# Proteins of Mediterranean mussel (Mytilus galloprovincialis) gills [1-517 of 3625]

Gills were taken from adult Mediterranean mussels kept in aquaria for 7 or 28 days in clean seawater, in seawater with a trace of acetone as a solvent control, or in seawater with tris(1,3-dichloro-2-propyl) phosphate (TDCPP). TDCPP is an organophosphate flame retardant and plasticiser that reaches coastal waters. Each sample pooled the gills of two females and two males, and all conditions are combined here. Proteins were matched against sequences translated from mussel transcriptomes, so many carry only generic or domain-based names.

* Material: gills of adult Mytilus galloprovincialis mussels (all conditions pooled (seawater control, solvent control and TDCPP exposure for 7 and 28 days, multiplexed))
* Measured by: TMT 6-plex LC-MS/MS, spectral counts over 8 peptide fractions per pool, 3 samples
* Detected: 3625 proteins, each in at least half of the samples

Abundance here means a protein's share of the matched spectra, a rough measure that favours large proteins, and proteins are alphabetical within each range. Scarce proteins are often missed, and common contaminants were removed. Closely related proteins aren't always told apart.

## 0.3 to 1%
* MGAL_10B003789 (Tubulin alpha chain)
* MGAL_10B011470 (Protein disulfide-isomerase)
* MGAL_10B022863 (Collagen, type VI, alpha)
* MGAL_10B030738 (Rootletin)
* MGAL_10B040589 (SCO-spondin)
* MGAL_10B043700 (Endoplasmic reticulum chaperone BIP)
* MGAL_10B045158 (Spectrin alpha)
* MGAL_10B048317 (Tubulin beta chain)
* MGAL_10B062589 (Major vault protein)
* MGAL_10B062845 (Myosin heavy chain)
* MGAL_10B063050 (Dynein heavy chain, axonemal)
* MGAL_10B074860 (EF-hand domain-containing protein)
* MGAL_10B077567 (Uncharacterized protein)
* MGAL_10B085544 (Dynein heavy chain, axonemal)
* MGAL_10B092169A (Actin)
* MGAL_10B092334B (Calponin-homology (CH) domain-containing protein)
* MHC (Myosin heavy chain)

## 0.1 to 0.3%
* A0A0K0YB38 (THY domain-containing protein-1)
* AM593_03519 (Isoform a)
* EF1-alpha (Elongation factor 1-alpha)
* H2B (Histone H2B)
* hsp90-2 (Heat shock protein 90)
* MGAL_10B000650 (Filamin)
* MGAL_10B000810 (Histone H2A)
* MGAL_10B000890 (U-box domain-containing protein)
* MGAL_10B000947 (Rootletin)
* MGAL_10B000957 (RNA helicase)
* MGAL_10B001366 (Cilia- and flagella-associated protein 52)
* MGAL_10B001456 (Heat shock 70kDa protein 4)
* MGAL_10B001951 (Microtubule-associated protein 1)
* MGAL_10B002493 (Dynein heavy chain, axonemal)
* MGAL_10B002664 (Actin-modulator)
* MGAL_10B002920 (Dynein heavy chain, axonemal)
* MGAL_10B003084 (VWFA domain-containing protein)
* MGAL_10B004040 (Peroxiredoxin 6, 1-Cys peroxiredoxin)
* MGAL_10B004219 (Glyceraldehyde-3-phosphate dehydrogenase)
* MGAL_10B004483 (Isocitrate dehydrogenase)
* MGAL_10B004859 (Radixin)
* MGAL_10B005399 (Uncharacterized protein)
* MGAL_10B005440 (LIM zinc-binding domain-containing protein)
* MGAL_10B005571 (Uncharacterized protein)
* MGAL_10B006565 (Stress-induced-phosphoprotein 1)
* MGAL_10B006669 (Dynein intermediate chain 1, axonemal)
* MGAL_10B007667 (T-complex protein 1 subunit zeta)
* MGAL_10B007732 (K Homology domain-containing protein)
* MGAL_10B008351 (ATP-citrate synthase)
* MGAL_10B008954 (Aconitate hydratase, mitochondrial)
* MGAL_10B011298 (ODAD1 central coiled coil region domain-containing protein)
* MGAL_10B011673 (Transgelin)
* MGAL_10B012675 (ADP/ATP translocase)
* MGAL_10B014486 (Cofilin)
* MGAL_10B016039 (Dynein axonemal heavy chain 7)
* MGAL_10B016256 (Plastin-3)
* MGAL_10B016810 (Beta/gamma crystallin 'Greek key' domain-containing protein)
* MGAL_10B017030 (Endonuclease/exonuclease/phosphatase domain-containing protein)
* MGAL_10B017633 (Large subunit ribosomal protein L4e)
* MGAL_10B018446 (phosphoenolpyruvate carboxykinase (GTP))
* MGAL_10B018928 (Spectrin beta)
* MGAL_10B019629 (Aminopeptidase)
* MGAL_10B020476 (Outer dynein arm-docking complex subunit 4)
* MGAL_10B021049 (Dynein heavy chain, axonemal)
* MGAL_10B021185 (glutamine--fructose-6-phosphate transaminase (isomerizing))
* MGAL_10B021916 (6-phosphogluconate dehydrogenase, decarboxylating)
* MGAL_10B022199 (Receptor-interacting serine/threonine-protein kinase 5)
* MGAL_10B023042 (Myosin VI)
* MGAL_10B023521 (Omega-crystallin)
* MGAL_10B025588 (Tektin)
* MGAL_10B026084 (Tektin)
* MGAL_10B026660 (Peptidyl-prolyl cis-trans isomerase)
* MGAL_10B026869 (Elongation factor 2)
* MGAL_10B026917 (Clathrin heavy chain)
* MGAL_10B027877 (Far upstream element-binding protein)
* MGAL_10B028338 (C1q domain-containing protein)
* MGAL_10B028679 (Serine/threonine-protein phosphatase 2A regulatory subunit A)
* MGAL_10B028849 (Fructose-bisphosphate aldolase)
* MGAL_10B028898 (Dynein heavy chain 1, cytosolic)
* MGAL_10B031858 (RIB43A-like with coiled-coils protein 2)
* MGAL_10B032120 (Uncharacterized protein)
* MGAL_10B032600 (Poly [ADP-ribose] polymerase)
* MGAL_10B033388 (Trifunctional enzyme subunit alpha, mitochondrial)
* MGAL_10B033442 (Heterogeneous nuclear ribonucleoprotein R)
* MGAL_10B034457 (ATP synthase subunit beta)
* MGAL_10B034900 (EF-hand domain-containing protein 1)
* MGAL_10B036187 (Fibrillin 1)
* MGAL_10B036346 (Cilia- and flagella-associated protein 45)
* MGAL_10B037938 (Tektin)
* MGAL_10B038562 (Elongation factor 1-gamma)
* MGAL_10B038734 (Dyp-type peroxidase C-terminal domain-containing protein)
* MGAL_10B038779 (14-3-3 protein epsilon)
* MGAL_10B039022 (Tektin)
* MGAL_10B039074 (Arginine kinase)
* MGAL_10B039176 (Hemicentin)
* MGAL_10B040903 (Adenylyl cyclase-associated protein)
* MGAL_10B041021 (Profilin)
* MGAL_10B041861 (Protein disulfide-isomerase)
* MGAL_10B045041 (Rootletin)
* MGAL_10B045472 (IF rod domain-containing protein)
* MGAL_10B045518 (T-complex protein 1 subunit gamma)
* MGAL_10B045670 (Golgin subfamily B member 1)
* MGAL_10B046341 (Actin beta/gamma 1)
* MGAL_10B047227 (Alpha-1,4 glucan phosphorylase)
* MGAL_10B047439 (Nucleolin)
* MGAL_10B048303 (Citrate synthase)
* MGAL_10B049307 (Malate dehydrogenase)
* MGAL_10B049942 (E1 ubiquitin-activating enzyme)
* MGAL_10B052569 (Glucose-6-phosphate 1-dehydrogenase)
* MGAL_10B052986 (Hemicentin)
* MGAL_10B054671 (Uncharacterized protein)
* MGAL_10B055358 (RNA helicase)
* MGAL_10B056553 (ATP synthase subunit alpha)
* MGAL_10B058414 (Link domain-containing protein)
* MGAL_10B058790 (Ribosome-binding protein 1)
* MGAL_10B058989 (Vinculin)
* MGAL_10B060766 (Enolase)
* MGAL_10B061575 (Uncharacterized protein)
* MGAL_10B062351 (Mitochondria-eating protein)
* MGAL_10B063438 (Leucyl aminopeptidase)
* MGAL_10B066930 (Antigen KI-67)
* MGAL_10B067132 (Uncharacterized protein)
* MGAL_10B068196 (Programmed cell death 6-interacting protein)
* MGAL_10B069054 (Tubulin beta chain)
* MGAL_10B070910 (Tubulin polymerization-promoting protein family member 3)
* MGAL_10B071738 (Dynein heavy chain, axonemal)
* MGAL_10B072105 (Heat shock protein 90kDa beta)
* MGAL_10B072421 (Heat shock 70kDa protein 1/8)
* MGAL_10B072896 (Sperm-associated antigen 6)
* MGAL_10B073040 (Aubergine)
* MGAL_10B073396 (Transitional endoplasmic reticulum ATPase)
* MGAL_10B073416 (Granulins domain-containing protein)
* MGAL_10B073729 (40S ribosomal protein S3)
* MGAL_10B074205 (Actinin alpha)
* MGAL_10B076304 (Kinesin-like protein 6)
* MGAL_10B076930 (Actin-interacting protein 1)
* MGAL_10B077544 (Annexin)
* MGAL_10B077704 (Laminin, alpha 3/5)
* MGAL_10B079156 (Spectrin beta chain)
* MGAL_10B079740 (T-complex protein 1 subunit theta)
* MGAL_10B079776 (Laminin, gamma 1)
* MGAL_10B079845 (NAD(P) transhydrogenase, mitochondrial)
* MGAL_10B080979 (Outer dense fiber protein 3)
* MGAL_10B081162 (Talin)
* MGAL_10B082162 (Heparan sulfate proteoglycan 2 (Perlecan))
* MGAL_10B082711 (Actin-modulator)
* MGAL_10B083858 (Coiled-coil domain-containing protein 170)
* MGAL_10B085042 (Coatomer subunit alpha)
* MGAL_10B086786 (EF-hand domain-containing family member C2)
* MGAL_10B086790 (Uncharacterized protein)
* MGAL_10B086807 (Transglutaminase-like domain-containing protein)
* MGAL_10B087800 (Uncharacterized protein)
* MGAL_10B088968 (Nesprin-1)
* MGAL_10B089237 (Heterogeneous nuclear ribonucleoprotein U-like protein 1)
* MGAL_10B089700 (Tektin)
* MGAL_10B090183 (Na(+)/H(+) exchange regulatory cofactor NHE-RF1)
* MGAL_10B090349 (NAD(P)H oxidase (H2O2-forming))
* MGAL_10B091153 (Advillin)
* MGAL_10B091160 (Golgi apparatus protein 1)
* MGAL_10B091492 (Adenosylhomocysteinase)
* MGAL_10B092170B (EML-like second beta-propeller domain-containing protein)
* MGAL_10B092212B (Reticulocalbin-3)
* MGAL_10B092214 (Adducin)
* MGAL_10B092222A (Staphylococcal nuclease domain-containing protein 1)
* O96064 (Paramyosin)
* P91958 (Tropomyosin)
* Q6WV90 (Histone H4)

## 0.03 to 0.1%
* A0A140D2S1 (eIF4G)
* A0A166JUK2 (Histone H2A)
* A0A8B6C5Q8 (Splicing factor, arginine/serine-rich 1/9)
* AM593_08310 (EF-hand domain-containing protein)
* Enkurin (Enkurin)
* MGAL_10B000226 (KY-like immunoglobulin-like domain-containing protein)
* MGAL_10B000800 (ATP-binding cassette, subfamily B (MDR/TAP), member 1)
* MGAL_10B001081 (non-specific serine/threonine protein kinase)
* MGAL_10B001377 (S-adenosylmethionine synthase)
* MGAL_10B001404 (Uncharacterized protein)
* MGAL_10B001811 (Radial spoke head 1 homolog)
* MGAL_10B001934 (Coatomer subunit gamma)
* MGAL_10B001985 (Hydrocephalus-inducing protein)
* MGAL_10B002216 (UDP-glucose 4-epimerase)
* MGAL_10B002301 (40S ribosomal protein S7)
* MGAL_10B002447 (Large ribosomal subunit protein uL2)
* MGAL_10B002829 (Meiosis-specific nuclear structural protein 1)
* MGAL_10B003073 (Dynein intermediate chain 2, axonemal)
* MGAL_10B003077 (Microtubule-associated protein RP/EB family member 1)
* MGAL_10B003200 (Small ribosomal subunit protein uS15)
* MGAL_10B003274 (Uncharacterized protein)
* MGAL_10B003361 (NAD(P)H oxidase (H2O2-forming))
* MGAL_10B003440 (Coiled-coil domain-containing protein 40)
* MGAL_10B003447 (Cellular nucleic acid-binding protein)
* MGAL_10B003470 (Prohibitin)
* MGAL_10B003648 (Sulfhydryl light chain)
* MGAL_10B003809 (CFA20 domain-containing protein)
* MGAL_10B004155 (Uncharacterized protein)
* MGAL_10B004524 (Pyruvate dehydrogenase E1 component subunit beta)
* MGAL_10B005240 (Dystonin)
* MGAL_10B005294 (MAGUK p55 subfamily member 6)
* MGAL_10B005528 (Large ribosomal subunit protein uL6)
* MGAL_10B005613 (Serine/threonine-protein phosphatase)
* MGAL_10B005637 (Uncharacterized protein)
* MGAL_10B006249 (Superoxide dismutase, Cu-Zn family)
* MGAL_10B006279 (Formimidoyltransferase-cyclodeaminase)
* MGAL_10B006587 (Rab GDP dissociation inhibitor)
* MGAL_10B006652 (Proline iminopeptidase)
* MGAL_10B007051 (Prostaglandin-H2 D-isomerase / glutathione transferase)
* MGAL_10B007301 (Histone H1/5)
* MGAL_10B007810 (Enolase-phosphatase E1)
* MGAL_10B008018 (Importin N-terminal domain-containing protein)
* MGAL_10B008791 (Heterogeneous nuclear ribonucleoprotein K)
* MGAL_10B009147 (Small subunit ribosomal protein S10e)
* MGAL_10B009204 (Uncharacterized protein)
* MGAL_10B009340 (Cilia- and flagella-associated protein 161)
* MGAL_10B009428 (FHA domain-containing protein)
* MGAL_10B009658 (Secreted protein)
* MGAL_10B009719 (non-specific serine/threonine protein kinase)
* MGAL_10B009790 (DJ-1/PfpI domain-containing protein)
* MGAL_10B010794 (Nucleolin)
* MGAL_10B010952 (Catalase)
* MGAL_10B012203 (Phenylalanyl-tRNA synthetase beta chain)
* MGAL_10B012631 (Septin 7)
* MGAL_10B012726 (Radial spoke head protein 9 homolog)
* MGAL_10B013661 (Short-chain collagen C4-like)
* MGAL_10B013679 (Integrin alpha 9)
* MGAL_10B013997 (Spectrin beta)
* MGAL_10B014335 (Transaldolase)
* MGAL_10B014351 (Coatomer subunit beta)
* MGAL_10B014411 (dynamin GTPase)
* MGAL_10B014494 (Acyl-coenzyme A oxidase)
* MGAL_10B014739 (Small ribosomal subunit protein uS2)
* MGAL_10B015038 (G8 domain-containing protein)
* MGAL_10B015393 (Small ribosomal subunit protein uS13)
* MGAL_10B015436 (Peptidase S9 prolyl oligopeptidase catalytic domain-containing protein)
* MGAL_10B015705 (Major vault protein)
* MGAL_10B016461 (ATP synthase subunit b)
* MGAL_10B016514 (Large ribosomal subunit protein uL18)
* MGAL_10B017019 (Transglutaminase 1)
* MGAL_10B018108 (Uncharacterized protein)
* MGAL_10B018239 (Succinate dehydrogenase (Ubiquinone) flavoprotein subunit)
* MGAL_10B018576 (Dynein heavy chain, axonemal)
* MGAL_10B019005 (protein-glutamine gamma-glutamyltransferase)
* MGAL_10B019303 (Uncharacterized protein)
* MGAL_10B019699 (Isoleucine--tRNA ligase, cytoplasmic)
* MGAL_10B019865 (Fibrillin 1)
* MGAL_10B020145 (Eukaryotic translation initiation factor 3 subunit C)
* MGAL_10B020840 (Uncharacterized protein)
* MGAL_10B020862 (Uncharacterized protein)
* MGAL_10B020906 (Histone H1/5)
* MGAL_10B021404 (Uncharacterized protein)
* MGAL_10B021588 (Tryptophan--tRNA ligase, cytoplasmic)
* MGAL_10B022044 (Band 7 domain-containing protein)
* MGAL_10B022338 (Peptidyl-prolyl cis-trans isomerase)
* MGAL_10B022787 (Sperm flagellar protein 2)
* MGAL_10B022898 (Fused)
* MGAL_10B022921 (26S proteasome regulatory subunit 7)
* MGAL_10B022924 (VWFA domain-containing protein)
* MGAL_10B022994 (Ubiquinol-cytochrome c reductase core subunit 2)
* MGAL_10B023465 (Acetyl-CoA acyltransferase 2)
* MGAL_10B024071 (Sperm microtubule inner protein 1 C-terminal domain-containing protein)
* MGAL_10B024109 (KH domain-containing, RNA-binding, signal transduction-associated protein 2)
* MGAL_10B024598 (H(+)-transporting two-sector ATPase)
* MGAL_10B024853 (Triosephosphate isomerase)
* MGAL_10B025541 (LTD domain-containing protein)
* MGAL_10B025747 (Propionyl-CoA carboxylase alpha chain, mitochondrial)
* MGAL_10B025828 (Adenylate kinase)
* MGAL_10B026013 (Prostaglandin-H2 D-isomerase / glutathione transferase)
* MGAL_10B026150 (Myosin I)
* MGAL_10B026190 (Nucleoside diphosphate kinase homolog 5)
* MGAL_10B026612 (Uncharacterized protein)
* MGAL_10B027368 (Reticulocalbin-3)
* MGAL_10B027456 (GDP-L-fucose synthase)
* MGAL_10B027742 (Ribosomal protein S6 kinase)
* MGAL_10B027960 (phenylalanine--tRNA ligase)
* MGAL_10B028600 (RNA helicase)
* MGAL_10B029499 (Neural cell adhesion molecule)
* MGAL_10B029702 (Inorganic pyrophosphatase)
* MGAL_10B029984 (Molecular chaperone DnaK)
* MGAL_10B030373 (Uncharacterized protein)
* MGAL_10B030651 (Lamin B)
* MGAL_10B032260 (MICOS complex subunit MIC60)
* MGAL_10B032297 (Trichohyalin-plectin-homology domain-containing protein)
* MGAL_10B032389 (RNA helicase)
* MGAL_10B032479 (C1q domain-containing protein)
* MGAL_10B032682 (T-complex protein 1 subunit eta)
* MGAL_10B032723 (Major vault protein)
* MGAL_10B032800 (Acetyl-CoA hydrolase)
* MGAL_10B033051 (calcium/calmodulin-dependent protein kinase)
* MGAL_10B033177 (Large ribosomal subunit protein uL30)
* MGAL_10B033962 (DEP domain-containing protein)
* MGAL_10B034355 (phenylalanine 4-monooxygenase)
* MGAL_10B034809 (Calcium-transporting ATPase)
* MGAL_10B035440 (Small subunit ribosomal protein S14e)
* MGAL_10B036119 (RNA-binding protein Musashi)
* MGAL_10B036217 (Uncharacterized protein)
* MGAL_10B036315 (Annexin)
* MGAL_10B036546 (ATP synthase subunit gamma)
* MGAL_10B036615 (Zonadhesin)
* MGAL_10B036629 (Ropporin-1-like protein)
* MGAL_10B037537 (glutamate dehydrogenase)
* MGAL_10B037563 (Arachidonate 5-lipoxygenase)
* MGAL_10B037649 (Protein DEK)
* MGAL_10B037953 (Switch-associated protein 70)
* MGAL_10B038405 (Glutamine synthetase)
* MGAL_10B038529 (Tropomyosin)
* MGAL_10B038792 (Metalloendopeptidase)
* MGAL_10B040088 (Receptor-interacting serine/threonine-protein kinase 1)
* MGAL_10B040811 (Protocadherin Fat 4)
* MGAL_10B040864 (Nucleoside diphosphate kinase)
* MGAL_10B041228 (Prohibitin)
* MGAL_10B041428 (vesicle-fusing ATPase)
* MGAL_10B041582 (Disks large protein 1)
* MGAL_10B041593 (Thioredoxin domain-containing protein 5)
* MGAL_10B041924 (Pyruvate carboxylase)
* MGAL_10B041998 (Protein kinase domain-containing protein)
* MGAL_10B042068 (Malate dehydrogenase)
* MGAL_10B042352 (Protein disulfide-isomerase)
* MGAL_10B042601 (threonine--tRNA ligase)
* MGAL_10B042773 (aspartate transaminase)
* MGAL_10B042941 (Coatomer subunit delta)
* MGAL_10B043190 (Band 7 domain-containing protein)
* MGAL_10B043381 (Ubiquitin-ribosomal protein eL40 fusion protein)
* MGAL_10B043772 (protein disulfide-isomerase)
* MGAL_10B044027 (Cilia- and flagella-associated protein 77)
* MGAL_10B044191 (Dihydrolipoyl dehydrogenase)
* MGAL_10B044391 (Selenium-binding protein 1)
* MGAL_10B044516 (Small ribosomal subunit protein eS19)
* MGAL_10B044664 (aldehyde dehydrogenase (NAD(+)))
* MGAL_10B044847 (EF-hand domain-containing protein)
* MGAL_10B044863 (Small ribosomal subunit protein uS4)
* MGAL_10B044968 (Septin)
* MGAL_10B045249 (26S proteasome regulatory subunit T5)
* MGAL_10B046486 (Dolichyl-diphosphooligosaccharide--protein glycosyltransferase subunit 2)
* MGAL_10B046529 (Peroxin-19)
* MGAL_10B046992 (CD80-like immunoglobulin C2-set domain-containing protein)
* MGAL_10B047056 (Dynein regulatory complex subunit 4)
* MGAL_10B047468 (Eukaryotic translation initiation factor 3 subunit A)
* MGAL_10B047648 (Tripeptidyl-peptidase 2)
* MGAL_10B047857 (alanine transaminase)
* MGAL_10B047961 (Beta'-coat protein)
* MGAL_10B048345 (Uncharacterized protein)
* MGAL_10B048638 (long-chain-fatty-acid--CoA ligase)
* MGAL_10B048713 (Uncharacterized protein)
* MGAL_10B048734 (Serine hydroxymethyltransferase)
* MGAL_10B048797 (Dihydropteridine reductase)
* MGAL_10B048980 (Mitochondria-eating protein C-terminal domain-containing protein)
* MGAL_10B048999 (Cullin-associated NEDD8-dissociated protein 1)
* MGAL_10B049048 (Arp2/3 complex 34 kDa subunit)
* MGAL_10B049153 (UDP-N-acetylglucosamine diphosphorylase)
* MGAL_10B049191 (Echinoderm microtubule-associated protein-like 6)
* MGAL_10B049291 (Calponin-homology (CH) domain-containing protein)
* MGAL_10B049922 (Epidermal growth factor receptor kinase substrate 8)
* MGAL_10B050492 (Heat shock 70 kDa protein)
* MGAL_10B050588 (CYRIA/CYRIB Rac1 binding domain-containing protein)
* MGAL_10B050757 (Coronin-1B/1C/6)
* MGAL_10B051070 (Proteasome subunit alpha type)
* MGAL_10B051439 (Cilia- and flagella-associated protein 58 central coiled coil domain-containing protein)
* MGAL_10B051510 (Myosin heavy chain 6/7)
* MGAL_10B052103 (Ankyrin)
* MGAL_10B052237 (Oligomycin sensitivity conferral protein)
* MGAL_10B052808 (VWFA domain-containing protein)
* MGAL_10B052836 (High mobility group protein B1)
* MGAL_10B052904 (Actin-modulator)
* MGAL_10B053114 (VWFA domain-containing protein)
* MGAL_10B053419 (DUF5580 domain-containing protein)
* MGAL_10B054213 (Large ribosomal subunit protein uL1)
* MGAL_10B054948 (RNA-binding protein 4)
* MGAL_10B055210 (UDP-glucose:glycoprotein glucosyltransferase)
* MGAL_10B055719 (Flotillin)
* MGAL_10B056313 (Radial spoke head protein 4A)
* MGAL_10B056450 (Collagen, type IV, alpha)
* MGAL_10B056931 (Dynein light intermediate chain, axonemal)
* MGAL_10B056970 (DnaJ homolog subfamily B member 13)
* MGAL_10B057105 (Small ribosomal subunit protein eS1)
* MGAL_10B057139 (WD repeat-containing protein 63)
* MGAL_10B057165 (TEPP protein)
* MGAL_10B057277 (Rho GDP-dissociation inhibitor 3)
* MGAL_10B058930 (Cilia- and flagella-associated protein 43)
* MGAL_10B059104 (Mitochondrial import receptor subunit TOM70)
* MGAL_10B059249 (Aldehyde dehydrogenase (NAD+))
* MGAL_10B059751 (Dynein axonemal heavy chain 7)
* MGAL_10B059837 (Sperm-associated antigen 17)
* MGAL_10B060016 (Sulfhydryl light chain)
* MGAL_10B060207 (26S proteasome regulatory subunit T4)
* MGAL_10B060485 (alpha-L-fucosidase)
* MGAL_10B060610 (SHSP domain-containing protein)
* MGAL_10B060792 (Cortactin)
* MGAL_10B060864 (Poly [ADP-ribose] polymerase)
* MGAL_10B061494 (NADH-ubiquinone oxidoreductase 75 kDa subunit, mitochondrial)
* MGAL_10B061565 (Actin-related protein 2)
* MGAL_10B061959 (Succinate--CoA ligase)
* MGAL_10B062342 (Arachidonate 5-lipoxygenase)
* MGAL_10B062531 (Sulfhydryl light chain)
* MGAL_10B062599 (thiopurine S-methyltransferase)
* MGAL_10B062680 (Proteasome subunit alpha type)
* MGAL_10B062815 (Echinoderm microtubule-associated protein-like 1/2)
* MGAL_10B063052 (Dynein heavy chain, axonemal)
* MGAL_10B063198 (protein-tyrosine-phosphatase)
* MGAL_10B063379 (RNA helicase)
* MGAL_10B063688 (Glycine--tRNA ligase)
* MGAL_10B063881 (Serine/threonine-protein phosphatase)
* MGAL_10B063918 (RING-type E3 ubiquitin transferase)
* MGAL_10B063965 (Uncharacterized protein)
* MGAL_10B064846 (Dolichyl-diphosphooligosaccharide--protein glycosyltransferase 48 kDa subunit)
* MGAL_10B064882 (Uncharacterized protein)
* MGAL_10B065022 (STE20-like kinase)
* MGAL_10B065034 (Chaperonin GroEL)
* MGAL_10B065237 (Tubulin beta chain)
* MGAL_10B065428 (14-3-3 protein epsilon)
* MGAL_10B065576 (Ornithine aminotransferase)
* MGAL_10B065799 (adenylate kinase)
* MGAL_10B065918 (SUEL-type lectin domain-containing protein)
* MGAL_10B066059 (Neurofilament medium polypeptide (Neurofilament 3))
* MGAL_10B066371 (C-type lectin domain-containing protein)
* MGAL_10B066586 (Alpha-aminoadipic semialdehyde synthase)
* MGAL_10B066677 (Kynurenine---oxoglutarate transaminase / cysteine-S-conjugate beta-lyase / glutamine)
* MGAL_10B066712 (Dolichyl-diphosphooligosaccharide--protein glycosyltransferase subunit 1)
* MGAL_10B066868 (Heparan sulfate proteoglycan 2 (Perlecan))
* MGAL_10B067015 (C2 domain-containing protein)
* MGAL_10B067044 (UspA domain-containing protein)
* MGAL_10B067209 (Extended synaptotagmin-2)
* MGAL_10B067506 (Complex I-49kD)
* MGAL_10B067886 (protein-glutamine gamma-glutamyltransferase)
* MGAL_10B068071 (Nucleoside-diphosphate kinase)
* MGAL_10B068290 (Laminin, beta 1)
* MGAL_10B068460 (C1q domain-containing protein)
* MGAL_10B068602 (Protocadherin Fat 4)
* MGAL_10B068796 (Thioredoxin domain-containing protein)
* MGAL_10B069296 (Growth factor receptor-binding protein 2)
* MGAL_10B070121 (C-type lectin domain-containing protein)
* MGAL_10B070249 (Vacuolar protein sorting-associated protein 13A/C)
* MGAL_10B070807 (Translation initiation factor 5A)
* MGAL_10B071031 (UTP--glucose-1-phosphate uridylyltransferase)
* MGAL_10B071058 (Ras GTPase-activating-like protein IQGAP1)
* MGAL_10B071448 (Large ribosomal subunit protein uL13)
* MGAL_10B071818 (Uncharacterized protein)
* MGAL_10B071831 (Aspartate aminotransferase)
* MGAL_10B072131 (Lethal(2) giant larvae protein)
* MGAL_10B072540 (Ras-related protein Rab-1A)
* MGAL_10B072750 (Small ribosomal subunit protein uS5)
* MGAL_10B072802 (Poly [ADP-ribose] polymerase)
* MGAL_10B073140 (Tumor necrosis factor ligand superfamily member 10)
* MGAL_10B073518 (Prostaglandin-H2 D-isomerase / glutathione transferase)
* MGAL_10B073607 (SH3 domain-containing protein)
* MGAL_10B073787 (14-3-3 protein epsilon)
* MGAL_10B073929 (Sulfite oxidase)
* MGAL_10B073962 (protein-tyrosine-phosphatase)
* MGAL_10B074132 (Insulin-like growth factor 2 mRNA-binding protein 1)
* MGAL_10B074657 (Creatine kinase)
* MGAL_10B074680 (Nuclear migration protein nudC)
* MGAL_10B074769 (26S proteasome non-ATPase regulatory subunit 2)
* MGAL_10B075823 (Actin-related protein 3)
* MGAL_10B076692 (methylmalonyl-CoA mutase)
* MGAL_10B076693 (Filamin)
* MGAL_10B076755 (Myosin VII)
* MGAL_10B076897 (Uncharacterized protein)
* MGAL_10B076908 (Obg-like ATPase 1)
* MGAL_10B076912 (T-complex protein 1 subunit epsilon)
* MGAL_10B077300 (Translation initiation factor 4E)
* MGAL_10B077304 (High mobility group protein B1)
* MGAL_10B077548 (Uncharacterized protein)
* MGAL_10B077959 (Uncharacterized protein)
* MGAL_10B078949 (Sulfhydryl light chain)
* MGAL_10B079265 (VWFA domain-containing protein)
* MGAL_10B079780 (Centrosomal protein CEP135)
* MGAL_10B080209 (Mesencephalic astrocyte-derived neurotrophic factor homolog)
* MGAL_10B081460 (Integrin beta)
* MGAL_10B081526 (40S ribosomal protein S4)
* MGAL_10B081820 (DNA helicase)
* MGAL_10B082744 (isocitrate dehydrogenase (NADP(+)))
* MGAL_10B082882 (Transglutaminase 1)
* MGAL_10B083169 (Uncharacterized protein)
* MGAL_10B083336 (Protein phosphatase 1 regulatory subunit 32)
* MGAL_10B083871 (Poly [ADP-ribose] polymerase)
* MGAL_10B083983 (dihydropyrimidinase)
* MGAL_10B084019 (Lupus La protein)
* MGAL_10B084481 (RNA-binding protein 4)
* MGAL_10B084711 (Amine oxidase domain-containing protein)
* MGAL_10B084759 (14-3-3 protein gamma/eta)
* MGAL_10B084806 (Uncharacterized protein)
* MGAL_10B085288 (EF-hand domain-containing protein)
* MGAL_10B085314 (B box-type domain-containing protein)
* MGAL_10B085379 (Dynein heavy chain, axonemal)
* MGAL_10B085441 (T-complex protein 1 subunit alpha)
* MGAL_10B085492 (Protein scribble)
* MGAL_10B085667 (5'-AMP-activated protein kinase subunit beta-1)
* MGAL_10B086507 (Rieske domain-containing protein)
* MGAL_10B086701 (Large subunit ribosomal protein L3e)
* MGAL_10B087432 (Multifunctional fusion protein)
* MGAL_10B087466 (Coiled-coil domain-containing protein 39)
* MGAL_10B087621 (Heterogeneous nuclear ribonucleoprotein L)
* MGAL_10B088101 (Erythrocyte membrane protein band 4.1)
* MGAL_10B088510 (Peroxiredoxin-5)
* MGAL_10B088761 (RRM domain-containing protein)
* MGAL_10B088817 (Uncharacterized protein)
* MGAL_10B088903 (Winged helix-turn-helix domain-containing protein)
* MGAL_10B088931 (Peptidase M24 domain-containing protein)
* MGAL_10B089008 (Thyroglobulin type-1 domain-containing protein)
* MGAL_10B089532 (Large ribosomal subunit protein eL6)
* MGAL_10B089654 (Elongation factor 1-beta)
* MGAL_10B089886 (40S ribosomal protein S12)
* MGAL_10B089954 (Suppressor of tumorigenicity protein 13)
* MGAL_10B090142 (TLDc domain-containing protein)
* MGAL_10B090288 (Pyruvate dehydrogenase E1 component subunit alpha)
* MGAL_10B090487 (Small subunit ribosomal protein S5e)
* MGAL_10B090571 (peptidylprolyl isomerase)
* MGAL_10B090584 (2-oxoglutarate dehydrogenase, mitochondrial)
* MGAL_10B090586 (Polypyrimidine tract-binding protein 1)
* MGAL_10B091038 (carbonyl reductase (NADPH))
* MGAL_10B091240 (Uncharacterized protein)
* MGAL_10B092028 (Adenylate kinase)
* MGAL_10B092176A (Hypoxia up-regulated protein 1)
* MGAL_10B092197A (Actin-modulator)
* MGAL_10B092269 (Nesprin-1)
* MGAL_10B092320A (CLIC N-terminal domain-containing protein)
* MGAL_10B092380B (aldehyde dehydrogenase (NAD(+)))
* MGAL_10B093804 (H15 domain-containing protein)
* MGAL_10B094102 (non-specific serine/threonine protein kinase)
* MgC1q11 (Putative C1q domain containing protein MgC1q11)
* p0 (60S acidic ribosomal protein P0)
* p2 (Large ribosomal subunit protein P2)

Ciliary machinery ranks near the top, including rootletin, several axonemal dynein heavy chains, tektins and tubulins, as expected for the heavily ciliated gill filaments that move water and food particles. Myosin heavy chain, paramyosin and tropomyosin point to muscle fibres within the gill. Ranking by spectral counts favours very long proteins such as dynein heavy chains, spectrin and SCO-spondin, so these may be placed higher than their molar abundance would warrant.